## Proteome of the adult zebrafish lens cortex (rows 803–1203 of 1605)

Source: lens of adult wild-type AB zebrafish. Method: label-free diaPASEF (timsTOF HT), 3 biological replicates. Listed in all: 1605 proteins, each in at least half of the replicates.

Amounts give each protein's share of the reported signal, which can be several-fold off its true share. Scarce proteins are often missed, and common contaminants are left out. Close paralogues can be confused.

rank	gene	name	share (ppm)	detected in
803	copb1	Coatomer subunit beta	34	3/3
804	pitpnb	Phosphatidylinositol transfer protein beta isoform	34	3/3
805	rab9a	RAB9A, member RAS oncogene family	34	3/3
806	gfpt1	glutamine--fructose-6-phosphate transaminase (isomerizing)	33	3/3
807	abtb2a	Ankyrin repeat and BTB (POZ) domain-containing 2a	33	3/3
808	osbp	Oxysterol-binding protein	33	3/3
809	aars1	Alanine--tRNA ligase	33	3/3
810	ipo11	Importin 11	33	3/3
811	cars1	Cysteine--tRNA ligase, cytoplasmic	33	3/3
812	dtnbp1a	Dysbindin-A	33	3/3
813	fhit	Bis(5'-adenosyl)-triphosphatase	33	3/3
814	kars1	Lysine--tRNA ligase	33	3/3
815	si:ch211-207d6.2	Sickle tail protein homolog isoform X1	33	3/3
816	metap2b	Methionine aminopeptidase 2	33	3/3
817	tmem47	Transmembrane protein 47	33	3/3
818	hspa1b	Heat shock protein family A (Hsp70) member 1B	32	3/3
819	prdx3	Thioredoxin-dependent peroxide reductase, mitochondrial	32	3/3
820	got2a	Aspartate aminotransferase, mitochondrial	32	3/3
821	ipo7	Importin-7	32	3/3
822	myl12.1	Myosin regulatory light chain 12B	32	3/3
823	kpna6	Importin subunit alpha	32	3/3
824	psmd9	26S proteasome non-ATPase regulatory subunit 9	32	3/3
825	hspa4b	Heat shock 70 kDa protein 4	32	3/3
826	abcf1	ATP-binding cassette sub-family F member 1	32	3/3
827	fkbp1b	peptidylprolyl isomerase	32	3/3
828	LOC100001114	Microtubule-associated protein	32	3/3
829	xpo1b	Exportin 1 (CRM1 homolog, yeast) b	32	3/3
830	ptgr2	Prostaglandin reductase 2	32	3/3
831	rpl32	60S ribosomal protein L32	32	3/3
832	copa	Coatomer subunit alpha	32	3/3
833	arpc5lb	Actin-related protein 2/3 complex subunit 5	32	3/3
834	nckap1	Nck-associated protein 1	32	3/3
835	csnk2a2b	Casein kinase 2, alpha prime polypeptide b	31	3/3
836	ddx19b	RNA helicase	31	3/3
837	birc7	Baculoviral IAP repeat containing 7 isoform X1	31	3/3
838	ap2s1	AP complex subunit sigma	31	3/3
839	eif3ha	Eukaryotic translation initiation factor 3 subunit H-A	31	3/3
840	icn	Protein S100	31	3/3
841	psmd4b	26S proteasome non-ATPase regulatory subunit 4	31	3/3
842	klc1a	Kinesin light chain	31	3/3
843	pah	phenylalanine 4-monooxygenase	31	3/3
844	tubb5	Tubulin beta chain	31	2/3
845	nansa	Sialic acid synthase	31	3/3
846	gatd1	Glutamine amidotransferase-like class 1 domain-containing protein 1	31	3/3
847	eprs1	Bifunctional glutamate/proline--tRNA ligase isoform X1	31	3/3
848	adi1	Acireductone dioxygenase	31	3/3
849	snx7	Sorting nexin 7	30	3/3
850	skp1	S-phase kinase-associated protein 1	30	3/3
851	pafah1b1a	Lissencephaly-1 homolog A	30	3/3
852	gnai1	Guanine nucleotide-binding protein G(i) subunit alpha-1	30	3/3
853	vat1	Synaptic vesicle membrane protein VAT-1 homolog	30	3/3
854	pdcd5	Programmed cell death 5	30	3/3
855	wdr77	Methylosome protein WDR77	30	3/3
856	eif2b5	Translation initiation factor eIF2B subunit epsilon	30	3/3
857	gps1	COP9 signalosome complex subunit 1 isoform X1	30	3/3
858	srsf3a	Serine and arginine-rich-splicing factor 3a	30	3/3
859	hyi	Putative hydroxypyruvate isomerase	30	3/3
860	eif4eb	Eukaryotic translation initiation factor 4E	30	3/3
861	hars	Histidine--tRNA ligase	30	3/3
862	mapk9	Stress-activated protein kinase JNK	30	3/3
863	psmd11b	26S proteasome non-ATPase regulatory subunit 11B	30	3/3
864	rad23b	UV excision repair protein RAD23	30	3/3
865	tpd52l2b	Tumor protein D54 isoform X1	30	3/3
866	ykt6	Synaptobrevin homolog YKT6	29	3/3
867	h2az2a	Histone H2A.V	29	3/3
868	rufy3	Protein RUFY3 isoform X1	29	3/3
869	wbp2	WW domain-binding protein 2	29	3/3
870	eif4g3b	Eukaryotic translation initiation factor 4 gamma 3 isoform X1	29	3/3
871	ncam1a	Neural cell adhesion molecule 1 isoform X1	29	3/3
872	appl1	DCC-interacting protein 13-alpha isoform X1	29	3/3
873	dhrs12	Dehydrogenase/reductase SDR family member 12	29	3/3
874	iars1	isoleucine--tRNA ligase	29	3/3
875	ilf2	Interleukin enhancer-binding factor 2 homolog	29	3/3
876	uso1	General vesicular transport factor p115	29	3/3
877	copg2	Coatomer subunit gamma-2	29	3/3
878	map4l	Microtubule-associated protein	29	3/3
879	ppp2r5eb	Serine/threonine protein phosphatase 2A regulatory subunit	29	3/3
880	idh2	Isocitrate dehydrogenase	29	3/3
881	calr3a	Calreticulin	29	3/3
882	snx12	Snx12 protein	29	3/3
883	elavl1a	ELAV-like protein	29	3/3
884	grhpra	Glyoxylate reductase/hydroxypyruvate reductase	29	3/3
885	eif2b4	Translation initiation factor eIF2B subunit delta	28	3/3
886	fnta	Protein farnesyltransferase/geranylgeranyltransferase type-1 subunit alpha	28	3/3
887	ephx2	Bifunctional epoxide hydrolase 2	28	3/3
888	napab	Alpha-soluble NSF attachment protein	28	3/3
889	cfl2	Cofilin 2 (Muscle)	28	3/3
890	bdh2	Dehydrogenase/reductase SDR family member 6	28	3/3
891	ube2l3a	Ubiquitin-conjugating enzyme E2 L3	28	3/3
892	dph5	diphthine methyl ester synthase	28	3/3
893	tmod2	Tropomodulin-2	28	3/3
894	yars1	Tyrosine--tRNA ligase, cytoplasmic	28	3/3
895	myo1b	Unconventional myosin-Ib isoform X1	28	3/3
896	eif4ebp3l	Eukaryotic translation initiation factor 4E-binding protein 3-like	28	3/3
897	fh	Fumarate hydratase, mitochondrial	28	3/3
898	pdlim1	PDZ and LIM domain 1 (Elfin)	28	3/3
899	hebp2	Heme-binding protein 2	27	3/3
900	jam3b	Junctional adhesion molecule 3B	27	3/3
901	rimoc1	RAB7A-interacting MON1-CCZ1 complex subunit 1	27	3/3
902	scrn3	Secernin-3	27	3/3
903	cirbpb	Cold-inducible RNA-binding protein isoform 1	27	3/3
904	cope	Coatomer subunit epsilon	27	3/3
905	ptges	Prostaglandin E synthase	27	3/3
906	ubr4	E3 ubiquitin-protein ligase UBR4 isoform X1	27	3/3
907	bccip	Protein BCCIP homolog	27	3/3
908	vps29	Vacuolar protein sorting-associated protein 29	27	3/3
909	si:ch1073-205c8.3	NEDD8-conjugating enzyme Ubc12	27	3/3
910	bag2	BAG family molecular chaperone regulator 2	27	3/3
911	prkaa1	Acetyl-CoA carboxylase kinase	27	3/3
912	me2	Malic enzyme	27	3/3
913	hikeshi	Protein Hikeshi	27	3/3
914	ndrg2	Protein NDRG2	27	3/3
915	ccdc6a	Ccdc6a protein	27	3/3
916	hsd17b12b	Very-long-chain 3-oxoacyl-CoA reductase-B	27	3/3
917	nipsnap3a	Nipsnap homolog 3A (C. elegans)	27	3/3
918	slc25a3b	Solute carrier family 25 member 3	26	3/3
919	ugp2a	UTP--glucose-1-phosphate uridylyltransferase	26	3/3
920	c1qtnf13	Complement C1q tumor necrosis factor-related protein 4	26	3/3
921	ablim1b	Actin-binding LIM protein 1 isoform X1	26	3/3
922	hbaa1	Hemoglobin subunit alpha	26	3/3
923	eif4g1a	Eukaryotic translation initiation factor 4 gamma 1 isoform X1	26	3/3
924	prune	Exopolyphosphatase PRUNE1	26	3/3
925	ralab	small monomeric GTPase	26	3/3
926	hp1bp3	Heterochromatin protein 1-binding protein 3	26	3/3
927	tbca	Tubulin-specific chaperone A	26	3/3
928	atp6v1h	V-type proton ATPase subunit H	26	3/3
929	hspe1	10 kDa heat shock protein, mitochondrial isoform 1	26	3/3
930	arl2	ADP-ribosylation factor-like protein 2	26	3/3
931	ap1m1	AP-1 complex subunit mu-1	26	3/3
932	srp72	Signal recognition particle subunit SRP72	26	3/3
933	gcn1	EIF-2-alpha kinase activator GCN1	26	3/3
934	myo18ab	Unconventional myosin-XVIIIa isoform X1	26	3/3
935	ctnnd1	Catenin delta-1 isoform X1	26	3/3
936	slc2a1b	Solute carrier family 2 member 1b	26	3/3
937	comtb	Catechol O-methyltransferase B	26	3/3
938	eif2b3	Translation initiation factor eIF2B subunit gamma	25	3/3
939	arpc5a	Actin-related protein 2/3 complex subunit 5	25	3/3
940	tnpo3	Transportin-3	25	3/3
941	hnrnpr	Heterogeneous nuclear ribonucleoprotein R	25	3/3
942	pelo	Protein pelota homolog	25	3/3
943	osgep	tRNA N6-adenosine threonylcarbamoyltransferase	25	3/3
944	wu:fb95e10	Mucin-5AC	25	3/3
945	unc119b	Protein unc-119 homolog A	25	3/3
946	dnajb6a	DnaJ heat shock protein family (Hsp40) member B6a	25	2/3
947	setd3	Actin-histidine N-methyltransferase	25	3/3
948	pdcd6ip	Programmed cell death 6-interacting protein isoform X1	25	3/3
949	pdcd10b	Programmed cell death protein 10-B	25	3/3
950	cyb5r1	NADH-cytochrome b5 reductase	25	3/3
951	ada	Adenosine deaminase	25	3/3
952	atp6v1ba	Vacuolar proton pump subunit B	25	3/3
953	glrx3	Glutaredoxin 3	25	3/3
954	amdhd2	N-acetylglucosamine-6-phosphate deacetylase	25	3/3
955	scrn2	Secernin-2	25	3/3
956	rab7a	RAB7, member RAS oncogene family	25	3/3
957	cops3	COP9 signalosome complex subunit 3	24	3/3
958	iqgap1	IQGAP1 protein	24	3/3
959	sh3glb1b	Endophilin-B1	24	3/3
960	pithd1	PITH domain-containing protein 1	24	3/3
961	snd1	Staphylococcal nuclease domain-containing protein 1	24	3/3
962	csrp2	Cysteine and glycine-rich protein 2	24	3/3
963	aldob	Fructose-bisphosphate aldolase B	24	3/3
964	cops4	COP9 signalosome complex subunit 4	24	3/3
965	rhebl1	GTP-binding protein Rheb-like	24	3/3
966	mtpn	Myotrophin	24	3/3
967	magoh	Protein mago nashi homolog	24	3/3
968	urod	Uroporphyrinogen decarboxylase	24	3/3
969	sept8a	Septin-8-A	24	3/3
970	prkar2aa	cAMP-dependent protein kinase type II-alpha regulatory subunit	24	3/3
971	pmm2	Phosphomannomutase	24	3/3
972	sec13	Protein SEC13 homolog	24	3/3
973	epb41a	Protein 4.1	24	3/3
974	arcn1b	Coatomer subunit delta	24	3/3
975	map2k6	Dual specificity mitogen-activated protein kinase kinase 6	24	3/3
976	enoph1	Enolase-phosphatase E1	23	3/3
977	lasp1	LIM and SH3 domain protein 1	23	3/3
978	txndc5	protein disulfide-isomerase	23	3/3
979	ak1	Adenylate kinase isoenzyme 1	23	3/3
980	cops5	COP9 signalosome complex subunit 5	23	3/3
981	nae1	NEDD8-activating enzyme E1 regulatory subunit	23	3/3
982	pip4k2c	Phosphatidylinositol 5-phosphate 4-kinase type-2 gamma	23	3/3
983	stk26	non-specific serine/threonine protein kinase	23	3/3
984	snx4	Snx4 protein	23	3/3
985	sncga	Gamma-synuclein	23	3/3
986	gnao1a	Guanine nucleotide-binding protein G(o) subunit alpha	23	3/3
987	ufc1	Ubiquitin-fold modifier-conjugating enzyme 1	23	3/3
988	me3	Malic enzyme	23	3/3
989	ehd3	EH domain-containing protein 3	23	3/3
990	atp2a2b	Calcium-transporting ATPase	23	3/3
991	mars1	Methionine--tRNA ligase, cytoplasmic	23	3/3
992	pacsin2	Protein kinase C and casein kinase substrate in neurons 2	23	3/3
993	rwdd1	RWD domain-containing 1	23	3/3
994	hnrnpa1a	Heterogeneous nuclear ribonucleoprotein A1 isoform X1	23	3/3
995	gsto1	Glutathione S-transferase omega	23	3/3
996	scrib	Protein scribble homolog	23	3/3
997	acy1	N-acyl-aliphatic-L-amino acid amidohydrolase	23	3/3
998	cops2	COP9 signalosome complex subunit 2	23	3/3
999	zgc:73324	Coenzyme Q-binding protein COQ10 homolog, mitochondrial	22	3/3
1000	ap2b1	AP complex subunit beta	22	3/3
1001	tpd52l1	Tumor protein D53 isoform X1	22	3/3
1002	tbcd	Tubulin-specific chaperone D	22	3/3
1003	dspb	Desmoplakin-B	22	3/3
1004	cdv3	Protein CDV3 homolog	22	3/3
1005	fxyd6l	FXYD domain-containing ion transport regulator	22	3/3
1006	coro1ca	Coronin-1C-A	22	3/3
1007	pgp	Glycerol-3-phosphate phosphatase	22	3/3
1008	ssb	Lupus La protein	22	3/3
1009	nono	Non-POU domain-containing octamer-binding protein	22	3/3
1010	gart	Trifunctional purine biosynthetic protein adenosine-3	22	3/3
1011	tars1	threonine--tRNA ligase	22	3/3
1012	rab12	RAB12, member RAS oncogene family	22	3/3
1013	cltb	Clathrin light chain	22	3/3
1014	herc4	HECT and RLD domain-containing E3 ubiquitin protein ligase 4	22	3/3
1015	tollip	Toll-interacting protein	22	3/3
1016	jupb	Junction plakoglobin	22	3/3
1017	usp24	Ubiquitin carboxyl-terminal hydrolase 24 isoform X1	22	3/3
1018	cav1	Caveolin	22	3/3
1019	tax1bp1b	Tax1-binding protein 1 homolog B	21	3/3
1020	ddb1	DNA damage-binding protein 1	21	3/3
1021	eif6	Eukaryotic translation initiation factor 6	21	3/3
1022	ank3a	Ankyrin-3 isoform X1	21	3/3
1023	glod4	Glyoxalase domain containing 4	21	3/3
1024	kif5ab	Kinesin heavy chain isoform X1	21	3/3
1025	vps25	Vacuolar protein-sorting-associated protein 25	21	3/3
1026	rab24	RAB24, member RAS oncogene family	21	3/3
1027	nmt2	Glycylpeptide N-tetradecanoyltransferase 2	21	3/3
1028	blvra	Biliverdin reductase A	21	3/3
1029	ppp6c	Serine/threonine-protein phosphatase	21	3/3
1030	armc6	Armadillo repeat-containing protein 6	21	3/3
1031	rpn1	Dolichyl-diphosphooligosaccharide--protein glycosyltransferase subunit 1	21	3/3
1032	soul4	SOUL4	21	3/3
1033	srsf1b	Serine/arginine-rich splicing factor 1B	21	3/3
1034	naa50	N-alpha-acetyltransferase 50	21	3/3
1035	dnaja	DnaJ homolog subfamily A member 1	21	3/3
1036	ybx1	Y-box-binding protein 1	21	3/3
1037	wars	Tryptophan--tRNA ligase, cytoplasmic	21	3/3
1038	pfdn2	Prefoldin subunit 2	21	3/3
1039	hsp90b1	Endoplasmin	21	3/3
1040	zbtb8os	Protein archease	21	3/3
1041	cap2	Adenylyl cyclase-associated protein	21	3/3
1042	armt1	Damage-control phosphatase ARMT1	21	3/3
1043	snrpd3	Small nuclear ribonucleoprotein Sm D3	21	3/3
1044	skic8	Superkiller complex protein 8	21	3/3
1045	naa15a	N-alpha-acetyltransferase 15, NatA auxiliary subunit	21	3/3
1046	flncb	Filamin C, gamma b (actin-binding protein 280)	21	3/3
1047	rps6kb1b	Ribosomal protein S6 kinase	21	2/3
1048	apex1	DNA repair nuclease APEX1	21	3/3
1049	cltcl1	Clathrin heavy chain	20	3/3
1050	denr	Density-regulated protein	20	3/3
1051	cops6	COP9 signalosome complex subunit 6	20	3/3
1052	twf1a	Twinfilin-1	20	3/3
1053	rap2b	small monomeric GTPase	20	3/3
1054	mri1	Methylthioribose-1-phosphate isomerase	20	3/3
1055	sparcl1	SPARC-like 1	20	3/3
1056	vta1	Vacuolar protein sorting-associated protein VTA1 homolog isoform X1	20	3/3
1057	nqo1	NAD(P)H dehydrogenase [quinone] 1 isoform 1	20	3/3
1058	pcyt2	ethanolamine-phosphate cytidylyltransferase	20	3/3
1059	LOC101883528	Peptidase inhibitor 16-like	20	2/3
1060	bloc1s4	Biogenesis of lysosomal organelles complex-1, subunit 4, cappuccino	20	3/3
1061	hmgb1a	High mobility group box 1a	20	3/3
1062	hnrnpabb	Heterogeneous nuclear ribonucleoprotein A/B	20	3/3
1063	gja8a	Gap junction protein	20	3/3
1064	cox4i1	Cytochrome c oxidase subunit 4	20	3/3
1065	vps26bl/vps26b	Vacuolar protein sorting-associated protein 26B-like	20	3/3
1066	tdh2	Uncharacterized protein LOC556781	20	3/3
1067	atp6v1d	V-type proton ATPase subunit D	20	3/3
1068	macrod2	O-acetyl-ADP-ribose deacetylase MACROD2 isoform X1	20	3/3
1069	ddx1	ATP-dependent RNA helicase DDX1	20	3/3
1070	ywhaqa	14-3-3 protein theta	20	3/3
1071	ubfd1	Ubiquitin domain-containing protein UBFD1 isoform X1	20	3/3
1072	rab5b	RAB5B, member RAS oncogene family	20	3/3
1073	msi1b	Msi1 protein	20	3/3
1074	inf2	Inverted formin-2	20	3/3
1075	hspb2	Heat shock protein beta-2	20	3/3
1076	serbp1b	Plasminogen activator inhibitor 1 RNA-binding protein isoform X1	20	3/3
1077	ctps1	CTP synthase 1	20	3/3
1078	pkp3b	Plakophilin 3b	20	3/3
1079	hnrnpa0b	Heterogeneous nuclear ribonucleoprotein A0	20	2/3
1080	alpl	Alkaline phosphatase	20	3/3
1081	prkag1	5'-AMP-activated protein kinase subunit gamma-1	20	3/3
1082	rbm4.3	Uncharacterized protein LOC406277 isoform X1	19	3/3
1083	col15a1b	Collagen alpha-1(XV) chain isoform X1	19	3/3
1084	ba1	Hemoglobin subunit beta-1	19	3/3
1085	lrrc40	Leucine-rich repeat-containing protein 40	19	3/3
1086	mbnl1	Muscleblind-like protein 1 isoform 2	19	3/3
1087	ago2	Protein argonaute-2	19	3/3
1088	hectd3	E3 ubiquitin-protein ligase HECTD3	19	3/3
1089	nif3l1	NIF3-like protein 1	19	3/3
1090	ddx39b	Spliceosome RNA helicase DDX39B	19	3/3
1091	acat1	Acetyl-CoA acetyltransferase, mitochondrial	19	3/3
1092	uba6	Si:dkey-82j4.2	19	3/3
1093	gnmt	Glycine N-methyltransferase	19	3/3
1094	srp14	Signal recognition particle 14 kDa protein	19	3/3
1095	eif2s1a	Eukaryotic translation initiation factor 2 subunit 1	19	3/3
1096	gmppb	Mannose-1-phosphate guanylyltransferase catalytic subunit beta	19	3/3
1097	lxn	Latexin precursor	19	3/3
1098	LOC110439111	Uncharacterized protein LOC110439111	19	2/3
1099	adh5	S-(hydroxymethyl)glutathione dehydrogenase	19	3/3
1100	ptk2ab	non-specific protein-tyrosine kinase	19	3/3
1101	abhd14b	Putative protein-lysine deacylase ABHD14B	19	3/3
1102	abi2b	Abl interactor 2 isoform X1	19	3/3
1103	arih1l	E3 ubiquitin-protein ligase arih1l	19	3/3
1104	si:dkey-19e4.5	peptidyl-tRNA hydrolase	19	3/3
1105	srp68	Signal recognition particle subunit SRP68	18	3/3
1106	usp10	Ubiquitin carboxyl-terminal hydrolase	18	3/3
1107	arhgap1	Arhgap1 protein	18	3/3
1108	zgc:55558	small monomeric GTPase	18	3/3
1109	gna11a	Guanine nucleotide-binding protein subunit alpha	18	3/3
1110	chmp3	Charged multivesicular body protein 3	18	3/3
1111	gfus.1	GDP-L-fucose synthase	18	3/3
1112	mat1a	S-adenosylmethionine synthase	18	3/3
1113	drg1	Developmentally-regulated GTP-binding protein 1	18	3/3
1114	selenbp1	Methanethiol oxidase	18	3/3
1115	vbp1	Prefoldin subunit 3	18	3/3
1116	ap3b1a	AP-3 complex subunit beta	18	3/3
1117	sec24c	Protein transport protein Sec24C isoform X1	18	3/3
1118	pnp5b	Purine nucleoside phosphorylase	18	3/3
1119	ncl	Nucleolin	18	3/3
1120	pdhb	Pyruvate dehydrogenase E1 component subunit beta	18	3/3
1121	tln1	Talin-1 isoform X1	18	3/3
1122	atp2b1a	Calcium-transporting ATPase	18	3/3
1123	hk1	Hexokinase-1	18	3/3
1124	pdcd6	Programmed cell death 6	18	3/3
1125	dera	deoxyribose-phosphate aldolase	18	3/3
1126	pdia4	Protein disulfide-isomerase A4	18	3/3
1127	isoc1	Isochorismatase domain-containing protein 1	18	3/3
1128	atp5po	ATP synthase subunit O, mitochondrial	18	3/3
1129	mif4gdb	MIF4G domain-containing protein B	18	3/3
1130	stx4	Placental syntaxin 4A	18	3/3
1131	actr10	Actin-related protein 10	18	3/3
1132	atp5pd	ATP synthase subunit d, mitochondrial	18	3/3
1133	myo1ea	Myosin IEa	18	3/3
1134	serpinb14	Serpin B6	18	3/3
1135	wdr44	WD repeat-containing protein 44	17	3/3
1136	shank3a	SH3 and multiple ankyrin repeat domains protein 3 isoform X1	17	2/3
1137	ptrhd1	peptidyl-tRNA hydrolase	17	3/3
1138	uba3	NEDD8-activating enzyme E1 catalytic subunit	17	3/3
1139	im:7138190	Uncharacterized protein LOC550588	17	3/3
1140	galm	Aldose 1-epimerase	17	3/3
1141	atg7	Ubiquitin-like modifier-activating enzyme ATG7	17	3/3
1142	mvd	Diphosphomevalonate decarboxylase	17	3/3
1143	mindy3	Ubiquitin carboxyl-terminal hydrolase MINDY-3	17	3/3
1144	gmppaa	Mannose-1-phosphate guanylyltransferase regulatory subunit alpha-A	17	3/3
1145	lars1b	leucine--tRNA ligase	17	3/3
1146	dnase1l1l	Deoxyribonuclease	17	3/3
1147	prep	Prolyl endopeptidase	17	3/3
1148	hnrnpl	Heterogeneous nuclear ribonucleoprotein L	17	3/3
1149	pabpc1b	Polyadenylate-binding protein	17	3/3
1150	rab14l	Ras-related protein Rab-14	17	3/3
1151	hadhab	enoyl-CoA hydratase	17	3/3
1152	atp5f1c	ATP synthase subunit gamma	17	3/3
1153	camk2g1	calcium/calmodulin-dependent protein kinase	17	3/3
1154	tango2	Transport and Golgi organization protein 2 homolog isoform X1	17	3/3
1155	pargl	poly(ADP-ribose) glycohydrolase	17	2/3
1156	atox1	Copper transport protein ATOX1	17	3/3
1157	chmp4b	Charged multivesicular body protein 4b	17	3/3
1158	tuba8l2	Tubulin alpha chain	17	3/3
1159	eppk1	Epiplakin 1	17	3/3
1160	sh3glb2b	Endophilin-B2	17	3/3
1161	copz2	Coatomer subunit zeta	17	3/3
1162	stambpa	STAM-binding protein-like A	17	3/3
1163	lancl2	LanC-like protein 2	17	3/3
1164	cnrip1a	Cannabinoid receptor-interacting protein 1a	17	3/3
1165	tmem269	Transmembrane protein 269 isoform X1	17	3/3
1166	map2k2a	Dual specificity mitogen-activated protein kinase kinase 2	17	3/3
1167	si:ch211-202f3.4	Calpain-1 catalytic subunit-like isoform X1	17	3/3
1168	cbr1l	carbonyl reductase (NADPH)	17	3/3
1169	cavin1b	Caveolae-associated protein 1b	17	3/3
1170	si:ch211-159e12.5	Uncharacterized protein si:ch211-159e12.5	16	3/3
1171	pdia7	Protein disulfide-isomerase	16	3/3
1172	rbm4.2	RNA binding motif protein 4 like	16	3/3
1173	larp1b	La-related protein 1B isoform X1	16	3/3
1174	prkg1a	cGMP-dependent protein kinase	16	3/3
1175	zgc:162816	Uncharacterized protein LOC571260 isoform X1	16	3/3
1176	coch	Cochlin	16	3/3
1177	gatd3	Glutamine amidotransferase-like class 1 domain-containing protein 3, mitochondrial	16	3/3
1178	prmt1	type I protein arginine methyltransferase	16	3/3
1179	sgta	Small glutamine-rich tetratricopeptide repeat co-chaperone alpha	16	3/3
1180	nnt	proton-translocating NAD(P)(+) transhydrogenase	16	3/3
1181	psme4b	Proteasome activator complex subunit 4B	16	3/3
1182	coro1cb	Coronin	16	3/3
1183	pm20d1.2	N-fatty-acyl-amino acid synthase/hydrolase PM20D1.2	16	3/3
1184	cul2	Cullin-2	16	3/3
1185	crk	Adapter molecule crk	16	3/3
1186	cops7a	COP9 constitutive photomorphogenic homolog subunit 7A	16	3/3
1187	sec23a	Protein transport protein Sec23A	16	3/3
1188	pepd	Xaa-Pro dipeptidase	16	3/3
1189	asns	Asparagine synthetase [glutamine-hydrolyzing]	16	3/3
1190	ywhag2	14-3-3 protein gamma-1	16	3/3
1191	si:dkey-28b4.8	Calcium-transporting ATPase	16	3/3
1192	wipi2	WD repeat domain phosphoinositide-interacting protein 2	16	3/3
1193	pgrmc2	Membrane-associated progesterone receptor component 2	16	3/3
1194	rtraf	RNA transcription, translation and transport factor protein	16	3/3
1195	si:dkey-222f8.3	Uridylate-specific endoribonuclease	16	3/3
1196	fkbp3	peptidylprolyl isomerase	16	3/3
1197	stat5b	Signal transducer and activator of transcription	16	3/3
1198	dpysl4	Dihydropyrimidinase-related protein 4 isoform X1	16	3/3
1199	kynu	Kynureninase	16	3/3
1200	nudt2	Bis(5'-nucleosyl)-tetraphosphatase [asymmetrical]	16	3/3
1201	oplah	5-oxoprolinase	16	3/3
1202	rap1gds1	Rap1 GTPase-GDP dissociation stimulator 1	16	3/3
1203	slc3a2a	Solute carrier family 3 (Amino acid transporter heavy chain), member 2a	16	3/3